**Pseudomonas putida PP_0309 – 4-vinyl reductase 4VR domain-containing protein**

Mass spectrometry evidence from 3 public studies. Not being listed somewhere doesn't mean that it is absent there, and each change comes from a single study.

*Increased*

• Pseudomonas putida KT2440 wild-type cells carrying plasmid pTE518 | 2 g/L isoprenol vs glucose | quantified only in 2 g/L isoprenol (n=2)
• rhamnolipid-producing Pseudomonas putida JAG1 (KT2440 derivative) cells grown in M9 mineral medium | acetate vs glucose as sole carbon source | 1.7x (n=5)

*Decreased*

• Pseudomonas putida KT2440 cells | 50 uM PQQ vs DMSO, start-phase culture | 2.9x (n=4)